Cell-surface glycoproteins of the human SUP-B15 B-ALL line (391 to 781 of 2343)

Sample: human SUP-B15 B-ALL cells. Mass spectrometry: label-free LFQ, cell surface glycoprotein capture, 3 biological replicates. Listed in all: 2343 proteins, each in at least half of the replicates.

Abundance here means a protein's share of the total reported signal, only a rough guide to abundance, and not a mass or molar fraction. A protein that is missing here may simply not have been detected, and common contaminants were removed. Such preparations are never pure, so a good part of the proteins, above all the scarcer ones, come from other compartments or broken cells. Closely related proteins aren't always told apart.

| gene name | protein | amount (ppm) | found in |
| --- | --- | --- | --- |
| RPL12 | Large ribosomal subunit protein uL11 | 290 | 3/3 |
| COPG1 | Coatomer subunit gamma-1 | 290 | 3/3 |
| JAK1 | Tyrosine-protein kinase JAK1 | 290 | 3/3 |
| MACROH2A1 | Core histone macro-H2A.1 | 290 | 3/3 |
| RNF213 | E3 ubiquitin-protein ligase RNF213 | 290 | 3/3 |
| SLC31A1 | High affinity copper uptake protein 1 | 290 | 3/3 |
| DHX9 | ATP-dependent RNA helicase A | 290 | 3/3 |
| LAT2 | Linker for activation of T-cells family member 2 | 290 | 3/3 |
| HNRNPA1/HNRNPA1L2 | Heterogeneous nuclear ribonucleoprotein A1 | 290 | 3/3 |
| PXDN | Peroxidasin homolog | 280 | 3/3 |
| SFPQ | Splicing factor, proline- and glutamine-rich | 280 | 3/3 |
| HSD17B4 | Peroxisomal multifunctional enzyme type 2 | 280 | 3/3 |
| IRAG2 | Inositol 1,4,5-triphosphate receptor associated 2 | 280 | 3/3 |
| CYFIP2 | Cytoplasmic FMR1-interacting protein 2 | 280 | 3/3 |
| SRRM1 | Serine/arginine repetitive matrix protein 1 | 280 | 3/3 |
| GFPT1 | Glutamine--fructose-6-phosphate aminotransferase [isomerizing] 1 | 280 | 3/3 |
| BTN3A1 | Butyrophilin subfamily 3 member A1 | 280 | 3/3 |
| SUSD3 | Sushi domain-containing protein 3 | 280 | 3/3 |
| SNAP23 | Synaptosomal-associated protein 23 | 280 | 3/3 |
| ITGA6 | Integrin alpha-6 | 280 | 3/3 |
| VCP | Transitional endoplasmic reticulum ATPase | 280 | 3/3 |
| SLC25A11 | Mitochondrial 2-oxoglutarate/malate carrier protein | 280 | 3/3 |
| ATP1B1 | Sodium/potassium-transporting ATPase subunit beta-1 | 280 | 3/3 |
| SLC26A6 | Solute carrier family 26 member 6 | 280 | 3/3 |
| NECTIN1 | Nectin-1 | 280 | 3/3 |
| ICAM1 | Intercellular adhesion molecule 1 | 270 | 3/3 |
| HADHA | Trifunctional enzyme subunit alpha, mitochondrial | 270 | 3/3 |
| SYNCRIP | Heterogeneous nuclear ribonucleoprotein Q | 270 | 3/3 |
| DDX39A | ATP-dependent RNA helicase DDX39A | 270 | 3/3 |
| PGAM5 | Serine/threonine-protein phosphatase PGAM5, mitochondrial | 270 | 3/3 |
| GOT2 | Aspartate aminotransferase, mitochondrial | 270 | 3/3 |
| NDUFA9 | NADH dehydrogenase [ubiquinone] 1 alpha subcomplex subunit 9, mitochondrial | 270 | 3/3 |
| CTNNB1 | Catenin beta-1 | 270 | 3/3 |
| ERGIC1 | Endoplasmic reticulum-Golgi intermediate compartment protein 1 | 270 | 3/3 |
| DARS1 | Aspartate--tRNA ligase, cytoplasmic | 260 | 3/3 |
| LRRC59 | Leucine-rich repeat-containing protein 59 | 260 | 3/3 |
| TMPO | Lamina-associated polypeptide 2, isoform alpha | 260 | 3/3 |
| LUC7L2 | Putative RNA-binding protein Luc7-like 2 | 260 | 3/3 |
| PPIA | Peptidyl-prolyl cis-trans isomerase A | 260 | 3/3 |
| ATP2A2 | Sarcoplasmic/endoplasmic reticulum calcium ATPase 2 | 260 | 3/3 |
| COPA | Coatomer subunit alpha | 260 | 3/3 |
| MTCH2 | Mitochondrial carrier homolog 2 | 250 | 3/3 |
| ELAVL1 | ELAV-like protein 1 | 250 | 3/3 |
| DLST | Dihydrolipoyllysine-residue succinyltransferase component of 2-oxoglutarate dehydrogenase complex, mitochondrial | 250 | 3/3 |
| HNRNPF | Heterogeneous nuclear ribonucleoprotein F | 250 | 3/3 |
| CCT4 | T-complex protein 1 subunit delta | 250 | 3/3 |
| EFTUD2 | 116 kDa U5 small nuclear ribonucleoprotein component | 250 | 3/3 |
| CLDND1 | Claudin domain-containing protein 1 | 250 | 3/3 |
| TMEM237 | Transmembrane protein 237 | 250 | 3/3 |
| PFKP | ATP-dependent 6-phosphofructokinase, platelet type | 250 | 3/3 |
| MILR1 | Allergin-1 | 250 | 3/3 |
| RPL27 | Large ribosomal subunit protein eL27 | 250 | 3/3 |
| DOCK8 | Dedicator of cytokinesis protein 8 | 250 | 3/3 |
| PDCD6IP | Programmed cell death 6-interacting protein | 250 | 3/3 |
| BAZ1B | Tyrosine-protein kinase BAZ1B | 250 | 3/3 |
| RPL38 | Large ribosomal subunit protein eL38 | 250 | 3/3 |
| HSPE1 | 10 kDa heat shock protein, mitochondrial | 250 | 3/3 |
| FAM171A2 | Protein FAM171A2 | 250 | 3/3 |
| MCM4 | DNA replication licensing factor MCM4 | 250 | 3/3 |
| HNRNPUL1 | Heterogeneous nuclear ribonucleoprotein U-like protein 1 | 250 | 3/3 |
| YWHAQ | 14-3-3 protein theta | 240 | 3/3 |
| NUCB1 | Nucleobindin-1 | 240 | 3/3 |
| RPL14 | Large ribosomal subunit protein eL14 | 240 | 3/3 |
| FAM234A | Protein FAM234A | 240 | 3/3 |
| RPS7 | Small ribosomal subunit protein eS7 | 240 | 3/3 |
| NRP2 | Neuropilin-2 | 240 | 3/3 |
| ICOSLG | ICOS ligand | 240 | 3/3 |
| APMAP | Adipocyte plasma membrane-associated protein | 240 | 3/3 |
| CCT6A | T-complex protein 1 subunit zeta | 240 | 3/3 |
| THRAP3 | Thyroid hormone receptor-associated protein 3 | 240 | 3/3 |
| EIF4A1 | Eukaryotic initiation factor 4A-I | 240 | 3/3 |
| ORAI1 | Calcium release-activated calcium channel protein 1 | 240 | 3/3 |
| NDUFS3 | NADH dehydrogenase [ubiquinone] iron-sulfur protein 3, mitochondrial | 240 | 3/3 |
| IDH2 | Isocitrate dehydrogenase [NADP], mitochondrial | 240 | 3/3 |
| EFNB1 | Ephrin-B1 | 240 | 3/3 |
| CCT5 | T-complex protein 1 subunit epsilon | 240 | 3/3 |
| CTNNA1 | Catenin alpha-1 | 240 | 3/3 |
| MSN | Moesin | 240 | 3/3 |
| GTPBP4 | GTP-binding protein 4 | 240 | 3/3 |
| SUN2 | SUN domain-containing protein 2 | 240 | 3/3 |
| SLC7A11 | Cystine/glutamate transporter | 230 | 3/3 |
| PRDX3 | Thioredoxin-dependent peroxide reductase, mitochondrial | 230 | 3/3 |
| GCN1 | Stalled ribosome sensor GCN1 | 230 | 3/3 |
| RPL13A | Large ribosomal subunit protein uL13 | 230 | 3/3 |
| MARS1 | Methionine--tRNA ligase, cytoplasmic | 230 | 3/3 |
| PAICS | Bifunctional phosphoribosylaminoimidazole carboxylase/phosphoribosylaminoimidazole succinocarboxamide synthetase | 230 | 3/3 |
| VARS1 | Valine--tRNA ligase | 230 | 3/3 |
| RPL5 | Large ribosomal subunit protein uL18 | 230 | 3/3 |
| HLA-DQB1 | HLA class II histocompatibility antigen, DQ beta 1 chain | 230 | 3/3 |
| PRPF19 | Pre-mRNA-processing factor 19 | 230 | 3/3 |
| TCOF1 | Treacle protein | 230 | 3/3 |
| SNRPD1 | Small nuclear ribonucleoprotein Sm D1 | 230 | 3/3 |
| SLIT2 | Slit homolog 2 protein | 230 | 3/3 |
| ADCY3 | Adenylate cyclase type 3 | 230 | 3/3 |
| TGOLN2 | Trans-Golgi network integral membrane protein 2 | 220 | 3/3 |
| PRPF40A | Pre-mRNA-processing factor 40 homolog A | 220 | 3/3 |
| HNRNPD | Heterogeneous nuclear ribonucleoprotein D0 | 220 | 3/3 |
| C1QBP | Complement component 1 Q subcomponent-binding protein, mitochondrial | 220 | 3/3 |
| TMED9 | Transmembrane emp24 domain-containing protein 9 | 220 | 3/3 |
| SMARCA4 | SWI/SNF-related matrix-associated actin-dependent regulator of chromatin subfamily A member 4 | 220 | 3/3 |
| SCAMP3 | Secretory carrier-associated membrane protein 3 | 220 | 3/3 |
| RANBP2 | E3 SUMO-protein ligase RanBP2 | 210 | 3/3 |
| MAP4K4 | Mitogen-activated protein kinase kinase kinase kinase 4 | 210 | 3/3 |
| NLGN4X/NLGN4Y | Neuroligin-4, X-linked | 210 | 3/3 |
| RPLP1 | Large ribosomal subunit protein P1 | 210 | 3/3 |
| DDX3X/DDX3Y | ATP-dependent RNA helicase DDX3X | 210 | 3/3 |
| AFG3L2 | Mitochondrial inner membrane m-AAA protease component AFG3L2 | 210 | 3/3 |
| SLC44A1 | Choline transporter-like protein 1 | 210 | 3/3 |
| HCFC1 | Host cell factor 1 | 210 | 3/3 |
| TOMM70 | Mitochondrial import receptor subunit TOM70 | 210 | 3/3 |
| ATP8A1 | Phospholipid-transporting ATPase IA | 210 | 3/3 |
| PROM1 | Prominin-1 | 210 | 3/3 |
| HNRNPA0 | Heterogeneous nuclear ribonucleoprotein A0 | 210 | 3/3 |
| ALDOA | Fructose-bisphosphate aldolase A | 210 | 3/3 |
| PFN1 | Profilin-1 | 210 | 3/3 |
| NUP93 | Nuclear pore complex protein Nup93 | 210 | 3/3 |
| PUF60 | Poly(U)-binding-splicing factor PUF60 | 210 | 3/3 |
| ERO1A | ERO1-like protein alpha | 200 | 3/3 |
| ADAM17 | Disintegrin and metalloproteinase domain-containing protein 17 | 200 | 3/3 |
| MAGT1 | Dolichyl-diphosphooligosaccharide--protein glycosyltransferase subunit MAGT1 | 200 | 3/3 |
| PTGFRN | Prostaglandin F2 receptor negative regulator | 200 | 3/3 |
| TAOK3 | Serine/threonine-protein kinase TAO3 | 200 | 3/3 |
| PCBP1 | Poly(rC)-binding protein 1 | 200 | 3/3 |
| TFAM | Transcription factor A, mitochondrial | 200 | 3/3 |
| EMC1 | ER membrane protein complex subunit 1 | 200 | 3/3 |
| ANTXR2 | Anthrax toxin receptor 2 | 200 | 3/3 |
| NAMPT | Nicotinamide phosphoribosyltransferase | 200 | 3/3 |
| RPS18 | Small ribosomal subunit protein uS13 | 200 | 3/3 |
| FH | Fumarate hydratase, mitochondrial | 200 | 3/3 |
| SLC39A14 | Metal cation symporter ZIP14 | 200 | 3/3 |
| SCARF1 | Scavenger receptor class F member 1 | 200 | 3/3 |
| LCP1 | Plastin-2 | 200 | 3/3 |
| SUPT16H | FACT complex subunit SPT16 | 200 | 3/3 |
| PLXNB1 | Plexin-B1 | 190 | 3/3 |
| RAC1 | Ras-related C3 botulinum toxin substrate 1 | 190 | 3/3 |
| FLNA | Filamin-A | 190 | 3/3 |
| RPL34 | Large ribosomal subunit protein eL34 | 190 | 3/3 |
| ACAT1 | Acetyl-CoA acetyltransferase, mitochondrial | 190 | 3/3 |
| SORL1 | Sortilin-related receptor | 190 | 3/3 |
| NCLN | BOS complex subunit NCLN | 190 | 3/3 |
| RBM14 | RNA-binding protein 14 | 190 | 3/3 |
| NCKAP1L | Nck-associated protein 1-like | 190 | 3/3 |
| PANX1 | Pannexin-1 | 190 | 3/3 |
| SF3B3 | Splicing factor 3B subunit 3 | 190 | 3/3 |
| MAN1A1 | Mannosyl-oligosaccharide 1,2-alpha-mannosidase IA | 190 | 3/3 |
| TMED7 | Transmembrane emp24 domain-containing protein 7 | 190 | 3/3 |
| RCN2 | Reticulocalbin-2 | 190 | 3/3 |
| RPL35A | Large ribosomal subunit protein eL33 | 190 | 3/3 |
| YWHAZ | 14-3-3 protein zeta/delta | 190 | 3/3 |
| VPS13C | Intermembrane lipid transfer protein VPS13C | 180 | 3/3 |
| SEC63 | Translocation protein SEC63 homolog | 180 | 3/3 |
| PLCB1 | 1-phosphatidylinositol 4,5-bisphosphate phosphodiesterase beta-1 | 180 | 2/3 |
| ATP13A3 | Polyamine-transporting ATPase 13A3 | 180 | 3/3 |
| EIF3A | Eukaryotic translation initiation factor 3 subunit A | 180 | 3/3 |
| COX6C | Cytochrome c oxidase subunit 6C | 180 | 3/3 |
| DDX24 | ATP-dependent RNA helicase DDX24 | 180 | 3/3 |
| SON | Protein SON | 180 | 3/3 |
| FZD2 | Frizzled-2 | 180 | 3/3 |
| ATP11A | Phospholipid-transporting ATPase IH | 180 | 3/3 |
| EIF3B | Eukaryotic translation initiation factor 3 subunit B | 180 | 3/3 |
| CORO1A | Coronin-1A | 180 | 3/3 |
| RPS13 | Small ribosomal subunit protein uS15 | 180 | 3/3 |
| MCM5 | DNA replication licensing factor MCM5 | 180 | 3/3 |
| ARF1/ARF3 | ADP-ribosylation factor 1 | 180 | 3/3 |
| MTA2 | Metastasis-associated protein MTA2 | 180 | 3/3 |
| HADHB | Trifunctional enzyme subunit beta, mitochondrial | 180 | 3/3 |
| TRPM2 | Transient receptor potential cation channel subfamily M member 2 | 180 | 3/3 |
| CD151 | CD151 antigen | 180 | 3/3 |
| DNAJA1 | DnaJ homolog subfamily A member 1 | 180 | 3/3 |
| RBM25 | RNA-binding protein 25 | 180 | 3/3 |
| PPP1CA | Serine/threonine-protein phosphatase PP1-alpha catalytic subunit | 180 | 3/3 |
| VLDLR | Very low-density lipoprotein receptor | 180 | 3/3 |
| FLII | Protein flightless-1 homolog | 180 | 3/3 |
| GGH | Gamma-glutamyl hydrolase | 180 | 3/3 |
| UQCRC1 | Cytochrome b-c1 complex subunit 1, mitochondrial | 180 | 3/3 |
| RCN1 | Reticulocalbin-1 | 180 | 3/3 |
| FLOT2 | Flotillin-2 | 170 | 3/3 |
| RPL9 | Large ribosomal subunit protein uL6 | 170 | 3/3 |
| IL1RAP | Interleukin-1 receptor accessory protein | 170 | 3/3 |
| SLC7A2 | Cationic amino acid transporter 2 | 170 | 3/3 |
| MOGS | Mannosyl-oligosaccharide glucosidase | 170 | 3/3 |
| TBC1D15 | TBC1 domain family member 15 | 170 | 3/3 |
| RAP1A | Ras-related protein Rap-1A | 170 | 3/3 |
| PPP2R1A | Serine/threonine-protein phosphatase 2A 65 kDa regulatory subunit A alpha isoform | 170 | 3/3 |
| PTPN6 | Tyrosine-protein phosphatase non-receptor type 6 | 170 | 3/3 |
| RPL6 | Large ribosomal subunit protein eL6 | 170 | 3/3 |
| ESYT1 | Extended synaptotagmin-1 | 170 | 3/3 |
| PRPF6 | Pre-mRNA-processing factor 6 | 170 | 3/3 |
| SFXN1 | Sideroflexin-1 | 170 | 3/3 |
| SLC6A9 | Sodium- and chloride-dependent glycine transporter 1 | 170 | 3/3 |
| ATP11B | Phospholipid-transporting ATPase IF | 170 | 3/3 |
| SLC25A24 | Mitochondrial adenyl nucleotide antiporter SLC25A24 | 170 | 3/3 |
| LONP1 | Lon protease homolog, mitochondrial | 170 | 3/3 |
| PGK1 | Phosphoglycerate kinase 1 | 170 | 3/3 |
| ESYT2 | Extended synaptotagmin-2 | 170 | 3/3 |
| PDS5A | Sister chromatid cohesion protein PDS5 homolog A | 170 | 3/3 |
| LY9 | T-lymphocyte surface antigen Ly-9 | 170 | 3/3 |
| ILF3 | Interleukin enhancer-binding factor 3 | 170 | 3/3 |
| KHDRBS1 | KH domain-containing, RNA-binding, signal transduction-associated protein 1 | 170 | 3/3 |
| FAM3C | Protein FAM3C | 160 | 3/3 |
| SSRP1 | FACT complex subunit SSRP1 | 160 | 3/3 |
| MFGE8 | Lactadherin | 160 | 3/3 |
| IGSF3 | Immunoglobulin superfamily member 3 | 160 | 3/3 |
| IMPDH2 | Inosine-5'-monophosphate dehydrogenase 2 | 160 | 3/3 |
| CCT7 | T-complex protein 1 subunit eta | 160 | 3/3 |
| RBM39 | RNA-binding protein 39 | 160 | 3/3 |
| PCMT1 | Protein-L-isoaspartate(D-aspartate) O-methyltransferase | 160 | 3/3 |
| DECR1 | 2,4-dienoyl-CoA reductase [(3E)-enoyl-CoA-producing], mitochondrial | 160 | 3/3 |
| FIBP | Acidic fibroblast growth factor intracellular-binding protein | 160 | 3/3 |
| MCM3 | DNA replication licensing factor MCM3 | 160 | 3/3 |
| GNA13 | Guanine nucleotide-binding protein subunit alpha-13 | 160 | 3/3 |
| NUP205 | Nuclear pore complex protein Nup205 | 160 | 3/3 |
| PTBP1 | Polypyrimidine tract-binding protein 1 | 160 | 3/3 |
| SRSF11 | Serine/arginine-rich splicing factor 11 | 160 | 3/3 |
| TAP1 | Antigen peptide transporter 1 | 160 | 3/3 |
| SLC20A2 | Sodium-dependent phosphate transporter 2 | 160 | 3/3 |
| H1-5 | Histone H1.5 | 160 | 3/3 |
| ZNF512 | Zinc finger protein 512 | 160 | 3/3 |
| VDAC1 | Non-selective voltage-gated ion channel VDAC1 | 160 | 3/3 |
| SLC25A12 | Electrogenic aspartate/glutamate antiporter SLC25A12, mitochondrial | 160 | 3/3 |
| TTYH3 | Protein tweety homolog 3 | 160 | 3/3 |
| GNL3 | Guanine nucleotide-binding protein-like 3 | 160 | 3/3 |
| TMC8 | Transmembrane channel-like protein 8 | 150 | 3/3 |
| OGDH | 2-oxoglutarate dehydrogenase complex component E1 | 150 | 3/3 |
| PCBP2 | Poly(rC)-binding protein 2 | 150 | 3/3 |
| SLC25A10 | Mitochondrial dicarboxylate carrier | 150 | 3/3 |
| YWHAE | 14-3-3 protein epsilon | 150 | 3/3 |
| CSE1L | Exportin-2 | 150 | 3/3 |
| SMC4 | Structural maintenance of chromosomes protein 4 | 150 | 3/3 |
| RAB10 | Ras-related protein Rab-10 | 150 | 3/3 |
| MAN2A1 | Alpha-mannosidase 2 | 150 | 3/3 |
| HUWE1 | E3 ubiquitin-protein ligase HUWE1 | 150 | 3/3 |
| TAP2 | Antigen peptide transporter 2 | 150 | 3/3 |
| OPA1 | Dynamin-like GTPase OPA1, mitochondrial | 150 | 3/3 |
| TMEM123 | Porimin | 150 | 3/3 |
| S1PR4 | Sphingosine 1-phosphate receptor 4 | 150 | 3/3 |
| RUVBL1 | RuvB-like 1 | 150 | 3/3 |
| KHSRP | Far upstream element-binding protein 2 | 150 | 3/3 |
| YWHAG | 14-3-3 protein gamma | 150 | 3/3 |
| RNF149 | E3 ubiquitin-protein ligase RNF149 | 150 | 3/3 |
| PDHB | Pyruvate dehydrogenase E1 component subunit beta, mitochondrial | 140 | 3/3 |
| RAB14 | Ras-related protein Rab-14 | 140 | 3/3 |
| SNRNP70 | U1 small nuclear ribonucleoprotein 70 kDa | 140 | 3/3 |
| TMC6 | Transmembrane channel-like protein 6 | 140 | 3/3 |
| FAM171A1 | Protein FAM171A1 | 140 | 3/3 |
| SNRPD3 | Small nuclear ribonucleoprotein Sm D3 | 140 | 3/3 |
| RPS27L | Ribosomal protein eS27-like | 140 | 3/3 |
| LRFN1 | Leucine-rich repeat and fibronectin type III domain-containing protein 1 | 140 | 3/3 |
| CAT | Catalase | 140 | 3/3 |
| HSPH1 | Heat shock protein 105 kDa | 140 | 3/3 |
| RAB6A/RAB6B | Ras-related protein Rab-6A | 140 | 3/3 |
| ADCY9 | Adenylate cyclase type 9 | 140 | 3/3 |
| ARF5 | ADP-ribosylation factor 5 | 140 | 3/3 |
| DERL1 | Derlin-1 | 140 | 3/3 |
| RPS12 | Small ribosomal subunit protein eS12 | 140 | 3/3 |
| EPB41L2 | Band 4.1-like protein 2 | 140 | 3/3 |
| PDS5B | Sister chromatid cohesion protein PDS5 homolog B | 140 | 3/3 |
| ERP29 | Endoplasmic reticulum resident protein 29 | 140 | 3/3 |
| GALNT7 | N-acetylgalactosaminyltransferase 7 | 140 | 3/3 |
| FLOT1 | Flotillin-1 | 140 | 3/3 |
| SPG7 | Mitochondrial inner membrane m-AAA protease component paraplegin | 140 | 3/3 |
| HS2ST1 | Heparan sulfate 2-O-sulfotransferase 1 | 140 | 3/3 |
| ILF2 | Interleukin enhancer-binding factor 2 | 140 | 3/3 |
| ACLY | ATP-citrate synthase | 140 | 3/3 |
| ADNP | Activity-dependent neuroprotector homeobox protein | 140 | 3/3 |
| NSUN2 | RNA cytosine C(5)-methyltransferase NSUN2 | 140 | 3/3 |
| ARGLU1 | Arginine and glutamate-rich protein 1 | 140 | 3/3 |
| RPS17 | Small ribosomal subunit protein eS17 | 140 | 3/3 |
| SMC2 | Structural maintenance of chromosomes protein 2 | 140 | 3/3 |
| GART | Trifunctional purine biosynthetic protein adenosine-3 | 140 | 3/3 |
| RFC1 | Replication factor C subunit 1 | 140 | 3/3 |
| AIMP2 | Aminoacyl tRNA synthase complex-interacting multifunctional protein 2 | 140 | 3/3 |
| SNRPD2 | Small nuclear ribonucleoprotein Sm D2 | 130 | 3/3 |
| GARS1 | Glycine--tRNA ligase | 130 | 3/3 |
| ATP5PO | ATP synthase peripheral stalk subunit OSCP, mitochondrial | 130 | 3/3 |
| ITGB2 | Integrin beta-2 | 130 | 3/3 |
| SAMM50 | Sorting and assembly machinery component 50 homolog | 130 | 3/3 |
| PNN | Pinin | 130 | 3/3 |
| TMEM33 | Transmembrane protein 33 | 130 | 3/3 |
| MRC2 | C-type mannose receptor 2 | 130 | 3/3 |
| IFNGR1 | Interferon gamma receptor 1 | 130 | 3/3 |
| CTPS1 | CTP synthase 1 | 130 | 3/3 |
| CCAR2 | Cell cycle and apoptosis regulator protein 2 | 130 | 3/3 |
| PDCD11 | Protein RRP5 homolog | 130 | 3/3 |
| NUP133 | Nuclear pore complex protein Nup133 | 130 | 3/3 |
| AHCTF1 | Protein ELYS | 130 | 3/3 |
| QSOX2 | Sulfhydryl oxidase 2 | 130 | 3/3 |
| EEF1D | Elongation factor 1-delta | 130 | 3/3 |
| CCDC47 | PAT complex subunit CCDC47 | 130 | 3/3 |
| PSMC5 | 26S proteasome regulatory subunit 8 | 130 | 3/3 |
| ATP7A | Copper-transporting ATPase 1 | 130 | 3/3 |
| DAGLB | Diacylglycerol lipase-beta | 130 | 3/3 |
| DIMT1 | Dimethyladenosine transferase | 130 | 3/3 |
| DDX54 | ATP-dependent RNA helicase DDX54 | 130 | 3/3 |
| NCSTN | Nicastrin | 130 | 3/3 |
| XPOT | Exportin-T | 130 | 3/3 |
| ERBIN | Erbin | 130 | 3/3 |
| ATP5MG | ATP synthase F(0) complex subunit g, mitochondrial | 130 | 3/3 |
| HNRNPUL2 | Heterogeneous nuclear ribonucleoprotein U-like protein 2 | 130 | 3/3 |
| RAB5C | Ras-related protein Rab-5C | 130 | 3/3 |
| ABCF2 | ATP-binding cassette sub-family F member 2 | 130 | 3/3 |
| IKZF1 | DNA-binding protein Ikaros | 120 | 3/3 |
| PES1 | Pescadillo homolog | 120 | 3/3 |
| PDLIM1 | PDZ and LIM domain protein 1 | 120 | 3/3 |
| PSMD2 | 26S proteasome non-ATPase regulatory subunit 2 | 120 | 3/3 |
| CCDC51 | Mitochondrial potassium channel | 120 | 3/3 |
| ALDH18A1 | Delta-1-pyrroline-5-carboxylate synthase | 120 | 3/3 |
| AP2M1 | AP-2 complex subunit mu | 120 | 3/3 |
| PCK2 | Phosphoenolpyruvate carboxykinase [GTP], mitochondrial | 120 | 3/3 |
| SRGAP2 | SLIT-ROBO Rho GTPase-activating protein 2 | 120 | 3/3 |
| RAB7A | Ras-related protein Rab-7a | 120 | 3/3 |
| SND1 | Staphylococcal nuclease domain-containing protein 1 | 120 | 3/3 |
| HMGB1 | High mobility group protein B1 | 120 | 3/3 |
| RPSA | Small ribosomal subunit protein uS2 | 120 | 3/3 |
| LRP6 | Low-density lipoprotein receptor-related protein 6 | 120 | 3/3 |
| ZC3HAV1 | Zinc finger CCCH-type antiviral protein 1 | 120 | 3/3 |
| BTN3A2 | Butyrophilin subfamily 3 member A2 | 120 | 3/3 |
| SLC6A6 | Sodium- and chloride-dependent taurine transporter | 120 | 3/3 |
| ITGAV | Integrin alpha-V | 120 | 3/3 |
| CLEC14A | C-type lectin domain family 14 member A | 120 | 3/3 |
| SLC25A13 | Electrogenic aspartate/glutamate antiporter SLC25A13, mitochondrial | 120 | 3/3 |
| BDH1 | D-beta-hydroxybutyrate dehydrogenase, mitochondrial | 120 | 3/3 |
| CPT1A | Carnitine O-palmitoyltransferase 1, liver isoform | 120 | 3/3 |
| SSR1 | Translocon-associated protein subunit alpha | 120 | 3/3 |
| RUVBL2 | RuvB-like 2 | 120 | 3/3 |
| RFC5 | Replication factor C subunit 5 | 120 | 3/3 |
| IL17RA | Interleukin-17 receptor A | 120 | 3/3 |
| U2SURP | U2 snRNP-associated SURP motif-containing protein | 120 | 3/3 |
| SRP68 | Signal recognition particle subunit SRP68 | 120 | 3/3 |
| TMX1 | Thioredoxin-related transmembrane protein 1 | 120 | 3/3 |
| SMARCC1 | SWI/SNF complex subunit SMARCC1 | 120 | 3/3 |
| RAD21 | Double-strand-break repair protein rad21 homolog | 120 | 3/3 |
| AARS1 | Alanine--tRNA ligase, cytoplasmic | 120 | 3/3 |
| SERBP1 | SERPINE1 mRNA-binding protein 1 | 120 | 3/3 |
| NDUFV1 | NADH dehydrogenase [ubiquinone] flavoprotein 1, mitochondrial | 120 | 3/3 |
| HDAC1 | Histone deacetylase 1 | 120 | 3/3 |
| CHCHD3 | MICOS complex subunit MIC19 | 120 | 3/3 |
| ATM | Serine-protein kinase ATM | 110 | 2/3 |
| PUM3 | Pumilio homolog 3 | 110 | 3/3 |
| NDUFS2 | NADH dehydrogenase [ubiquinone] iron-sulfur protein 2, mitochondrial | 110 | 3/3 |
| PSMD3 | 26S proteasome non-ATPase regulatory subunit 3 | 110 | 3/3 |
| TYK2 | Non-receptor tyrosine-protein kinase TYK2 | 110 | 3/3 |
| UPF1 | Regulator of nonsense transcripts 1 | 110 | 3/3 |
| NOP2 | 28S rRNA (cytosine(4447)-C(5))-methyltransferase | 110 | 3/3 |
| SEC61A1 | Protein transport protein Sec61 subunit alpha isoform 1 | 110 | 3/3 |
| PCDH9 | Protocadherin-9 | 110 | 3/3 |
| ANTXR1 | Anthrax toxin receptor 1 | 110 | 3/3 |
| ACO2 | Aconitate hydratase, mitochondrial | 110 | 3/3 |
| SEPTIN9 | Septin-9 | 110 | 3/3 |
| TMEM165 | Putative divalent cation/proton antiporter TMEM165 | 110 | 3/3 |
| HNRNPR | Heterogeneous nuclear ribonucleoprotein R | 110 | 3/3 |
| RTN4 | Reticulon-4 | 110 | 3/3 |
| ZDHHC5 | Palmitoyltransferase ZDHHC5 | 110 | 3/3 |
| KARS1 | Lysine--tRNA ligase | 110 | 3/3 |
| HM13 | Signal peptide peptidase | 110 | 3/3 |
| RFTN1 | Raftlin | 110 | 3/3 |
| STIP1 | Stress-induced-phosphoprotein 1 | 110 | 3/3 |
| STOM | Stomatin | 110 | 3/3 |
| SRP14 | Signal recognition particle 14 kDa protein | 110 | 3/3 |
| CLSTN1 | Calsyntenin-1 | 110 | 3/3 |
| FARSA | Phenylalanine--tRNA ligase alpha subunit | 110 | 3/3 |
| PSMC2 | 26S proteasome regulatory subunit 7 | 110 | 3/3 |
| SLC39A8 | Metal cation symporter ZIP8 | 110 | 3/3 |
| ITGAL | Integrin alpha-L | 110 | 3/3 |
| CKAP5 | Cytoskeleton-associated protein 5 | 110 | 3/3 |
| TENM3 | Teneurin-3 | 110 | 3/3 |
| COPB2 | Coatomer subunit beta' | 100 | 3/3 |
| CACYBP | Calcyclin-binding protein | 100 | 3/3 |
| NUP214 | Nuclear pore complex protein Nup214 | 100 | 3/3 |
| GNAI3 | Guanine nucleotide-binding protein G(i) subunit alpha-3 | 100 | 3/3 |
| TRMT10C | tRNA methyltransferase 10 homolog C | 100 | 3/3 |
| VAPA | Vesicle-associated membrane protein-associated protein A | 100 | 3/3 |
| TPM4 | Tropomyosin alpha-4 chain | 100 | 3/3 |
| ARHGEF2 | Rho guanine nucleotide exchange factor 2 | 100 | 3/3 |
| TBXA2R | Thromboxane A2 receptor | 100 | 3/3 |
| TMX3 | Protein disulfide-isomerase TMX3 | 100 | 3/3 |
| NCAPH | Condensin complex subunit 2 | 100 | 3/3 |
| PALS2 | Protein PALS2 | 100 | 3/3 |
| NIPSNAP3A | Protein NipSnap homolog 3A | 100 | 3/3 |
| DLD | Dihydrolipoyl dehydrogenase, mitochondrial | 100 | 3/3 |
| UBR4 | E3 ubiquitin-protein ligase UBR4 | 100 | 3/3 |
| MYL12A/MYL12B | Myosin regulatory light chain 12A | 100 | 3/3 |
| RCC2 | Protein RCC2 | 100 | 3/3 |
| ACAA2 | 3-ketoacyl-CoA thiolase, mitochondrial | 100 | 3/3 |
| ROBO1 | Roundabout homolog 1 | 100 | 3/3 |
| EIF3C/EIF3CL | Eukaryotic translation initiation factor 3 subunit C | 100 | 3/3 |
| CYC1 | Cytochrome c1, heme protein, mitochondrial | 100 | 3/3 |
| TAPBP | Tapasin | 100 | 3/3 |
| SCP2 | Sterol carrier protein 2 | 100 | 3/3 |
| CD70 | CD70 antigen | 100 | 3/3 |
| ATP5PB | ATP synthase peripheral stalk subunit b, mitochondrial | 100 | 3/3 |